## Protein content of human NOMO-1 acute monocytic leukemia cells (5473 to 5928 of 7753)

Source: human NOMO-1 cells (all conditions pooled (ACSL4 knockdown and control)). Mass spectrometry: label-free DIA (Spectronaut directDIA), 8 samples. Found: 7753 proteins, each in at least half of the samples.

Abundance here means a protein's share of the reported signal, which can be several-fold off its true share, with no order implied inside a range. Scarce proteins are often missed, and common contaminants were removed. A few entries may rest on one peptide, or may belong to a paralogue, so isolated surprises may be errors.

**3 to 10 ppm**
symbol	protein name
ABHD4	(Lyso)-N-acylphosphatidylethanolamine lipase
ABL2	Tyrosine-protein kinase ABL2
ACAD10	Acyl-CoA dehydrogenase family member 10
ACOT11	Acyl-coenzyme A thioesterase 11
ADAP1	Arf-GAP with dual PH domain-containing protein 1
ADAT3	Probable inactive tRNA-specific adenosine deaminase-like protein 3
AFTPH	Aftiphilin
AGAP2	Arf-GAP with GTPase, ANK repeat and PH domain-containing protein 2
AGMAT	Guanidino acid hydrolase, mitochondrial
AKAP10	A-kinase anchor protein 10, mitochondrial
AKAP11	A-kinase anchor protein 11
ALDH7A1	Alpha-aminoadipic semialdehyde dehydrogenase
ALKBH3	Alpha-ketoglutarate-dependent dioxygenase alkB homolog 3
AMPD3	AMP deaminase 3
ANKRD11	Ankyrin repeat domain-containing protein 11
ARAP3	Arf-GAP with Rho-GAP domain, ANK repeat and PH domain-containing protein 3
ARHGAP27	Rho GTPase-activating protein 27
ARHGEF40	Rho guanine nucleotide exchange factor 40
ARID4B	AT-rich interactive domain-containing protein 4B
ARL15	ADP-ribosylation factor-like protein 15
ARL2BP	ADP-ribosylation factor-like protein 2-binding protein
ARV1	Protein ARV1
ASDURF	ASNSD1 upstream open reading frame protein
ASL	Argininosuccinate lyase
ATP11C	Phospholipid-transporting ATPase IG
ATP5IF1	ATPase inhibitor, mitochondrial
ATP6V0D2	V-type proton ATPase subunit d 2
ATP7B	Copper-transporting ATPase 2
ATRN	Attractin
ATRX	Transcriptional regulator ATRX
B3GALT6	Beta-1,3-galactosyltransferase 6
B4GALT7	Beta-1,4-galactosyltransferase 7
BAD	Bcl2-associated agonist of cell death
BAG3	BAG family molecular chaperone regulator 3
BAIAP2L1	BAR/IMD domain-containing adapter protein 2-like 1
BECN1	Beclin-1
BET1L	BET1-like protein
BLM	RecQ-like DNA helicase BLM
BLOC1S1	Biogenesis of lysosome-related organelles complex 1 subunit 1
BLOC1S5	Biogenesis of lysosome-related organelles complex 1 subunit 5
BLTP3B	Bridge-like lipid transfer protein family member 3B
BMI1	Polycomb complex protein BMI-1
BMP2K	BMP-2-inducible protein kinase
BOLA3	BolA-like protein 3
BRMS1	Breast cancer metastasis-suppressor 1
C4A	Complement C4-A
CADM1	Cell adhesion molecule 1
CAMK1	Calcium/calmodulin-dependent protein kinase type 1
CARD19	Caspase recruitment domain-containing protein 19
CASP10	Caspase-10
CBLL1	E3 ubiquitin-protein ligase Hakai
CCDC137	Coiled-coil domain-containing protein 137
CCDC174	Coiled-coil domain-containing protein 174
CCDC88A	Girdin
CCNT2	Cyclin-T2
CCPG1	Cell cycle progression protein 1
CD180	CD180 antigen
CD1D	Antigen-presenting glycoprotein CD1d
CD300A	CMRF35-like molecule 8
CD84	SLAM family member 5
CDC42SE2	CDC42 small effector protein 2
CDIPT	CDP-diacylglycerol--inositol 3-phosphatidyltransferase
CDK14	Cyclin-dependent kinase 14
CDYL	Chromodomain Y-like protein
CENPH	Centromere protein H
CEP85	Centrosomal protein of 85 kDa
CHAC2	Glutathione-specific gamma-glutamylcyclotransferase 2
CHD2	Chromodomain-helicase-DNA-binding protein 2
CHPT1	Cholinephosphotransferase 1
CIAO2B	Cytosolic iron-sulfur assembly component 2B
CLCN3	H(+)/Cl(-) exchange transporter 3
CLTB	Clathrin light chain B
CNNM3	Metal transporter CNNM3
CNOT4	CCR4-NOT transcription complex subunit 4
COA1	Cytochrome c oxidase assembly factor 1 homolog
COQ3	Ubiquinone biosynthesis O-methyltransferase, mitochondrial
CPQ	Carboxypeptidase Q
CRACR2A	EF-hand calcium-binding domain-containing protein 4B
CRLF3	Cytokine receptor-like factor 3
CRLS1	Cardiolipin synthase (CMP-forming)
CUX1	Homeobox protein cut-like 1
DDHD2	Triacylglycerol hydrolase DDHD2
DDX19B	ATP-dependent RNA helicase DDX19B
DDX59	Probable ATP-dependent RNA helicase DDX59
DDX60	Probable ATP-dependent RNA helicase DDX60
DDX60L	Probable ATP-dependent RNA helicase DDX60-like
DEFB1	Beta-defensin 1
DENND6A	Protein DENND6A
DHRS7B	Dehydrogenase/reductase SDR family member 7B
DHX40	Probable ATP-dependent RNA helicase DHX40
DIPK1B	Divergent protein kinase domain 1B
DIS3L	DIS3-like exonuclease 1
DMXL2	DmX-like protein 2
DNAJB14	DnaJ homolog subfamily B member 14
DNAJC5	DnaJ homolog subfamily C member 5
DNM3	Dynamin-3
DOCK5	Dedicator of cytokinesis protein 5
DPAGT1	UDP-N-acetylglucosamine--dolichyl-phosphate N-acetylglucosaminephosphotransferase
DPH7	Diphthine methyltransferase
DROSHA	Ribonuclease 3
DVL2	Segment polarity protein dishevelled homolog DVL-2
DYNLT3	Dynein light chain Tctex-type 3
EDRF1	Erythroid differentiation-related factor 1
EIF1AD	Probable RNA-binding protein EIF1AD
ELF2	ETS-related transcription factor Elf-2
ELP5	Elongator complex protein 5
EMP3	Epithelial membrane protein 3
ENPP4	Bis(5'-adenosyl)-triphosphatase ENPP4
ENTPD1	Ectonucleoside triphosphate diphosphohydrolase 1
EPM2AIP1	EPM2A-interacting protein 1
EPPK1	Epiplakin
ERO1B	ERO1-like protein beta
ESCO2	N-acetyltransferase ESCO2
ESPL1	Separin
ETFRF1	Electron transfer flavoprotein regulatory factor 1
EXD2	Exonuclease 3'-5' domain-containing protein 2
EXOG	Nuclease EXOG, mitochondrial
FABP4	Fatty acid-binding protein, adipocyte
FAIM	Fas apoptotic inhibitory molecule 1
FAM3A	Protein FAM3A
FAM3C	Protein FAM3C
FBXL17	F-box/LRR-repeat protein 17
FBXO28	F-box only protein 28
FBXW9	F-box/WD repeat-containing protein 9
FCSK	L-fucose kinase
FECH	Ferrochelatase, mitochondrial
FGD3	FYVE, RhoGEF and PH domain-containing protein 3
FIZ1	Flt3-interacting zinc finger protein 1
FRA10AC1	Protein FRA10AC1
FRMD8	FERM domain-containing protein 8
FUT8	Alpha-(1,6)-fucosyltransferase
GALNT4	Polypeptide N-acetylgalactosaminyltransferase 4
GATAD1	GATA zinc finger domain-containing protein 1
GCC2	GRIP and coiled-coil domain-containing protein 2
GCHFR	GTP cyclohydrolase 1 feedback regulatory protein
GCSH	Glycine cleavage system H protein, mitochondrial
GEN1	Flap endonuclease GEN homolog 1
GFI1	Zinc finger protein Gfi-1
GGCX	Vitamin K-dependent gamma-carboxylase
GGPS1	Geranylgeranyl pyrophosphate synthase
GLT8D1	Glycosyltransferase 8 domain-containing protein 1
GLUD2	Glutamate dehydrogenase 2, mitochondrial
GMEB1	Glucocorticoid modulatory element-binding protein 1
GNPDA2	Glucosamine-6-phosphate deaminase 2
GPCPD1	Glycerophosphocholine phosphodiesterase GPCPD1
GPS2	G protein pathway suppressor 2
GRAMD4	GRAM domain-containing protein 4
GTPBP3	5-taurinomethyluridine-[tRNA] synthase subunit GTPB3, mitochondrial
HAL	Histidine ammonia-lyase
HAUS4	HAUS augmin-like complex subunit 4
HGF	Hepatocyte growth factor
HLA-E	HLA class I histocompatibility antigen, alpha chain E
HMGCR	3-hydroxy-3-methylglutaryl-coenzyme A reductase
HOXA13	Homeobox protein Hox-A13
HPS3	BLOC-2 complex member HPS3
ICMT	Protein-S-isoprenylcysteine O-methyltransferase
IFT57	Intraflagellar transport protein 57 homolog
IFT81	Intraflagellar transport protein 81 homolog
IKBKG	NF-kappa-B essential modulator
IL16	Pro-interleukin-16
ING1	Inhibitor of growth protein 1
IQSEC1	IQ motif and SEC7 domain-containing protein 1
IRF2	Interferon regulatory factor 2
IRF2BPL	Probable E3 ubiquitin-protein ligase IRF2BPL
IRF8	Interferon regulatory factor 8
ITCH	E3 ubiquitin-protein ligase Itchy homolog
ITGAL	Integrin alpha-L
ITGB5	Integrin beta-5
ITM2B	Integral membrane protein 2B
ITPRID2	Protein ITPRID2
ITPRIP	Inositol 1,4,5-trisphosphate receptor-interacting protein
ITSN1	Intersectin-1
JADE3	Protein Jade-3
JMJD8	JmjC domain-containing protein 8
JUND	Transcription factor JunD
KANK2	KN motif and ankyrin repeat domain-containing protein 2
KBTBD4	Kelch repeat and BTB domain-containing protein 4
KBTBD8	Kelch repeat and BTB domain-containing protein 8
KDELR1	ER lumen protein-retaining receptor 1
KDM4B	Lysine-specific demethylase 4B
KDM8	Bifunctional peptidase and arginyl-hydroxylase JMJD5
KHDC4	KH homology domain-containing protein 4
KIF20B	Kinesin-like protein KIF20B
KLHL36	Kelch-like protein 36
LENG8	Leukocyte receptor cluster member 8
LIMA1	LIM domain and actin-binding protein 1
LMBRD2	G-protein coupled receptor-associated protein LMBRD2
LOXL3	Lysyl oxidase homolog 3
LPGAT1	Acyl-CoA:lysophosphatidylglycerol acyltransferase 1
LRRC8A	Volume-regulated anion channel subunit LRRC8A
MACO1	Macoilin
MAD2L1BP	MAD2L1-binding protein
MAFF	Transcription factor MafF
MANEA	Glycoprotein endo-alpha-1,2-mannosidase
MANEAL	Glycoprotein endo-alpha-1,2-mannosidase-like protein
MAP3K7	Mitogen-activated protein kinase kinase kinase 7
MAPK12	Mitogen-activated protein kinase 12
MAPKAP1	Target of rapamycin complex 2 subunit MAPKAP1
MAPRE3	Microtubule-associated protein RP/EB family member 3
MCRIP2	MAPK regulated corepressor interacting protein 2
MEAK7	MTOR-associated protein MEAK7
MECP2	Methyl-CpG-binding protein 2
MED15	Mediator of RNA polymerase II transcription subunit 15
MED19	Mediator of RNA polymerase II transcription subunit 19
MED26	Mediator of RNA polymerase II transcription subunit 26
METTL15	12S rRNA N(4)-cytidine methyltransferase METTL15
METTL2A	tRNA N(3)-cytidine methyltransferase METTL2A
MEX3B	RNA-binding protein MEX3B
MFSD8	Major facilitator superfamily domain-containing protein 8
MIEF1	Mitochondrial dynamics protein MIEF1
MILR1	Allergin-1
MINK1	Misshapen-like kinase 1
MRPL30	Large ribosomal subunit protein uL30m
MT-CO3	Cytochrome c oxidase subunit 3
MTARC1	Mitochondrial amidoxime-reducing component 1
MTO1	5-taurinomethyluridine-[tRNA] synthase subunit MTO1, mitochondrial
MTX3	Metaxin-3
MUTYH	Adenine DNA glycosylase
MYH11	Myosin-11
NAA11	N-alpha-acetyltransferase 11
NAB2	NGFI-A-binding protein 2
NDRG3	Protein NDRG3
NDUFS6	NADH dehydrogenase [ubiquinone] iron-sulfur protein 6, mitochondrial
NDUFS8	NADH dehydrogenase [ubiquinone] iron-sulfur protein 8, mitochondrial
NECAP1	Adaptin ear-binding coat-associated protein 1
NEK3	Serine/threonine-protein kinase Nek3
NEMP1	Nuclear envelope integral membrane protein 1
NFE2	Transcription factor NF-E2 45 kDa subunit
NFIC	Nuclear factor 1 C-type
NFKBIB	NF-kappa-B inhibitor beta
NFKBIE	NF-kappa-B inhibitor epsilon
NFRKB	Nuclear factor related to kappa-B-binding protein
NFXL1	NF-X1-type zinc finger protein NFXL1
NIT1	Deaminated glutathione amidase
NOPCHAP1	NOP protein chaperone 1
NR1H2	Oxysterols receptor LXR-beta
NRBF2	Nuclear receptor-binding factor 2
NSMAF	Protein FAN
NSMCE1	Non-structural maintenance of chromosomes element 1 homolog
NT5C	5'(3')-deoxyribonucleotidase, cytosolic type
NUCB1	Nucleobindin-1
NUS1	Dehydrodolichyl diphosphate synthase complex subunit NUS1
NXT1	NTF2-related export protein 1
NXT2	NTF2-related export protein 2
ODR4	Protein odr-4 homolog
OGFOD2	2-oxoglutarate and iron-dependent oxygenase domain-containing protein 2
OXR1	Oxidation resistance protein 1
P2RY8	S-geranylgeranyl-glutathione receptor P2RY8
PALD1	Paladin
PANK2	Pantothenate kinase 2, mitochondrial
PAPSS2	Bifunctional 3'-phosphoadenosine 5'-phosphosulfate synthase 2
PARP10	Protein mono-ADP-ribosyltransferase PARP10
PCNT	Pericentrin
PDE3B	cGMP-inhibited 3',5'-cyclic phosphodiesterase 3B
PEDS1	Plasmanylethanolamine desaturase 1
PEF1	Peflin
PEMT	Phosphatidylethanolamine N-methyltransferase
PEX5	Peroxisomal targeting signal 1 receptor
PHF19	PHD finger protein 19
PHLDB1	Pleckstrin homology-like domain family B member 1
PI4KB	Phosphatidylinositol 4-kinase beta
PIAS1	E3 SUMO-protein ligase PIAS1
PIGG	GPI ethanolamine phosphate transferase 2, catalytic subunit
PIGN	GPI ethanolamine phosphate transferase 1
PIK3CA	Phosphatidylinositol 4,5-bisphosphate 3-kinase catalytic subunit alpha isoform
PIP4K2B	Phosphatidylinositol 5-phosphate 4-kinase type-2 beta
PIPSL	Putative PIP5K1A and PSMD4-like protein
PKMYT1	Membrane-associated tyrosine- and threonine-specific cdc2-inhibitory kinase
PLEKHA5	Pleckstrin homology domain-containing family A member 5
PLEKHO2	Pleckstrin homology domain-containing family O member 2
PLS1	Plastin-1
PLXNA1	Plexin-A1
PNKD	Probable thioesterase PNKD
PODXL	Podocalyxin
POLR3H	DNA-directed RNA polymerase III subunit RPC8
POT1	Protection of telomeres protein 1
PPIC	Peptidyl-prolyl cis-trans isomerase C
PPP1R12C	Protein phosphatase 1 regulatory subunit 12C
PPP2R3C	Serine/threonine-protein phosphatase 2A regulatory subunit B'' subunit gamma
PPP4R2	Serine/threonine-protein phosphatase 4 regulatory subunit 2
PPP6R2	Serine/threonine-protein phosphatase 6 regulatory subunit 2
PPTC7	Protein phosphatase PTC7 homolog
PRAG1	Inactive tyrosine-protein kinase PRAG1
PRC1	Protein regulator of cytokinesis 1
PRCC	Proline-rich protein PRCC
PRKD2	Serine/threonine-protein kinase D2
PRR12	Proline-rich protein 12
PRXL2C	Peroxiredoxin-like 2C
PSEN1	Presenilin-1
PTCD2	Pentatricopeptide repeat-containing protein 2, mitochondrial
PUDP	Pseudouridine-5'-phosphatase
PUS10	tRNA pseudouridine synthase Pus10
QSER1	Glutamine and serine-rich protein 1
R3HCC1	R3H and coiled-coil domain-containing protein 1
RAB39A	Ras-related protein Rab-39A
RAB3C	Ras-related protein Rab-3C
RAB3IP	Rab-3A-interacting protein
RAB44	Ras-related protein Rab-44
RAD17	Cell cycle checkpoint protein RAD17
RAD54L2	Helicase ARIP4
RAI1	Retinoic acid-induced protein 1
RAI14	Ankycorbin
RALGPS2	Ras-specific guanine nucleotide-releasing factor RalGPS2
RAPGEF1	Rap guanine nucleotide exchange factor 1
RAVER2	Ribonucleoprotein PTB-binding 2
RBM45	RNA-binding protein 45
REEP3	Receptor expression-enhancing protein 3
RFWD3	E3 ubiquitin-protein ligase RFWD3
RFX2	DNA-binding protein RFX2
RFXAP	Regulatory factor X-associated protein
RGL2	Ral guanine nucleotide dissociation stimulator-like 2
RGP1	RAB6A-GEF complex partner protein 2
RHBDD2	Rhomboid domain-containing protein 2
RIGI	Antiviral innate immune response receptor RIG-I
RINT1	RAD50-interacting protein 1
RIPK2	Receptor-interacting serine/threonine-protein kinase 2
RLIG1	RNA ligase 1
RMDN3	Regulator of microtubule dynamics protein 3
RNF10	E3 ubiquitin-protein ligase RNF10
RNF126	E3 ubiquitin-protein ligase RNF126
RPAP2	Putative RNA polymerase II subunit B1 CTD phosphatase RPAP2
RPGR	X-linked retinitis pigmentosa GTPase regulator
RPL26L1	Ribosomal protein uL24-like
RRN3	RNA polymerase I-specific transcription initiation factor RRN3
RSBN1	Lysine-specific demethylase 9
S1PR4	Sphingosine 1-phosphate receptor 4
SACS	Sacsin
SAP30	Histone deacetylase complex subunit SAP30
SASS6	Spindle assembly abnormal protein 6 homolog
SDCBP2	Syntenin-2
SDHC	Succinate dehydrogenase cytochrome b560 subunit, mitochondrial
SEL1L3	Protein sel-1 homolog 3
SELENBP1	Methanethiol oxidase
SERGEF	Secretion-regulating guanine nucleotide exchange factor
SERINC1	Serine incorporator 1
SERPINB10	Serpin B10
SF3B5	Splicing factor 3B subunit 5
SFMBT2	Scm-like with four MBT domains protein 2
SFT2D2	Vesicle transport protein SFT2B
SGK3	Serine/threonine-protein kinase Sgk3
SH2D3C	SH2 domain-containing protein 3C
SKIC3	Superkiller complex protein 3
SLC12A6	Solute carrier family 12 member 6
SLC15A4	Solute carrier family 15 member 4
SLC20A2	Sodium-dependent phosphate transporter 2
SLC25A17	Peroxisomal membrane protein PMP34
SLC25A28	Mitoferrin-2
SLC25A35	Solute carrier family 25 member 35
SLC2A9	Solute carrier family 2, facilitated glucose transporter member 9
SLC38A7	Sodium-coupled neutral amino acid transporter 7
SLC52A2	Solute carrier family 52, riboflavin transporter, member 2
SLC9A6	Sodium/hydrogen exchanger 6
SMARCAL1	SWI/SNF-related matrix-associated actin-dependent regulator of chromatin subfamily A-like protein 1
SMG5	Nonsense-mediated mRNA decay factor SMG5
SMIM10L1	Small integral membrane protein 10-like protein 1
SMIM26	Small integral membrane protein 26
SMPD1	Sphingomyelin phosphodiesterase
SMPD2	Sphingomyelin phosphodiesterase 2
SNAP23	Synaptosomal-associated protein 23
SNRNP48	U11/U12 small nuclear ribonucleoprotein 48 kDa protein
SORL1	Sortilin-related receptor
SORT1	Sortilin
SOS2	Son of sevenless homolog 2
SOWAHD	Ankyrin repeat domain-containing protein SOWAHD
SPATS2	Spermatogenesis-associated serine-rich protein 2
SPC24	Kinetochore protein Spc24
SPRY4	Protein sprouty homolog 4
SPRYD3	SPRY domain-containing protein 3
SRC	Proto-oncogene tyrosine-protein kinase Src
ST3GAL4	CMP-N-acetylneuraminate-beta-galactosamide-alpha-2,3-sialyltransferase 4
ST8SIA4	CMP-N-acetylneuraminate-poly-alpha-2,8-sialyltransferase
STARD3	StAR-related lipid transfer protein 3
STK17B	Serine/threonine-protein kinase 17B
STK32C	Serine/threonine-protein kinase 32C
STX10	Syntaxin-10
SUOX	Sulfite oxidase, mitochondrial
TAGLN3	Transgelin-3
TANGO6	Transport and Golgi organization protein 6 homolog
TBC1D10C	Carabin
TBC1D2	TBC1 domain family member 2A
TBC1D23	TBC1 domain family member 23
TBCCD1	TBCC domain-containing protein 1
TBPL1	TATA box-binding protein-like 1
TEFM	Transcription elongation factor, mitochondrial
TFAP4	Transcription factor AP-4
THAP4	Peroxynitrite isomerase THAP4
THEM4	Acyl-coenzyme A thioesterase THEM4
THNSL1	Threonine synthase-like 1
TMEM102	Transmembrane protein 102
TMEM106B	Transmembrane protein 106B
TMEM186	Transmembrane protein 186
TMEM50B	Transmembrane protein 50B
TMEM63A	Mechanosensitive cation channel TMEM63A
TMEM87A	Transmembrane protein 87A
TMLHE	Trimethyllysine dioxygenase, mitochondrial
TMT1B	Thiol S-methyltransferase TMT1B
TNKS1BP1	182 kDa tankyrase-1-binding protein
TOMM40L	Mitochondrial import receptor subunit TOM40B
TP53BP2	Apoptosis-stimulating of p53 protein 2
TPRN	Taperin
TPST1	Protein-tyrosine sulfotransferase 1
TRAF5	TNF receptor-associated factor 5
TRAPPC10	Trafficking protein particle complex subunit 10
TRAPPC13	Trafficking protein particle complex subunit 13
TRAPPC6B	Trafficking protein particle complex subunit 6B
TRERF1	Transcriptional-regulating factor 1
TREX1	Three-prime repair exonuclease 1
TRIM38	E3 ubiquitin-protein ligase TRIM38
TRIM71	E3 ubiquitin-protein ligase TRIM71
TRIP6	Thyroid receptor-interacting protein 6
TRIT1	tRNA dimethylallyltransferase
TSEN54	tRNA-splicing endonuclease subunit Sen54
TSPYL1	Testis-specific Y-encoded-like protein 1
TSR2	Pre-rRNA-processing protein TSR2 homolog
TSSC4	U5 small nuclear ribonucleoprotein TSSC4
TTC39C	Tetratricopeptide repeat protein 39C
TTF1	Transcription termination factor 1
TUBB1	Tubulin beta-1 chain
TUBGCP6	Gamma-tubulin complex component 6
TWNK	Twinkle mtDNA helicase
TXN2	Thioredoxin, mitochondrial
TXNL4B	Thioredoxin-like protein 4B
UBB/UBC	Polyubiquitin-B
UBE2F	NEDD8-conjugating enzyme UBE2F
UBIAD1	UbiA prenyltransferase domain-containing protein 1
UBR1	E3 ubiquitin-protein ligase UBR1
UNC93B1	Protein unc-93 homolog B1
UQCRH	Cytochrome b-c1 complex subunit 6, mitochondrial
USP16	Ubiquitin carboxyl-terminal hydrolase 16
USP22	Ubiquitin carboxyl-terminal hydrolase 22
USP27X	Ubiquitin carboxyl-terminal hydrolase 27
USP28	Ubiquitin carboxyl-terminal hydrolase 28
USP34	Ubiquitin carboxyl-terminal hydrolase 34
VAV3	Guanine nucleotide exchange factor VAV3
VPS13A	Intermembrane lipid transfer protein VPS13A
VPS13D	Intermembrane lipid transfer protein VPS13D
WDR37	WD repeat-containing protein 37
WDR47	WD repeat-containing protein 47
WDR76	WD repeat-containing protein 76
WDR89	WD repeat-containing protein 89
WEE1	Wee1-like protein kinase
WRAP73	WD repeat-containing protein WRAP73
XPA	DNA repair protein complementing XP-A cells
YIPF5	Protein YIPF5
YTHDF1	YTH domain-containing family protein 1
ZBTB34	Zinc finger and BTB domain-containing protein 34
ZBTB8OS	Protein archease
ZDHHC17	Palmitoyltransferase ZDHHC17
ZDHHC5	Palmitoyltransferase ZDHHC5
ZFYVE26	Zinc finger FYVE domain-containing protein 26
ZMIZ1	Zinc finger MIZ domain-containing protein 1
ZNF217	Zinc finger protein 217
ZNF281	Zinc finger protein 281
ZNF318	Zinc finger protein 318
ZNF581	Zinc finger protein 581
ZYG11B	Protein zyg-11 homolog B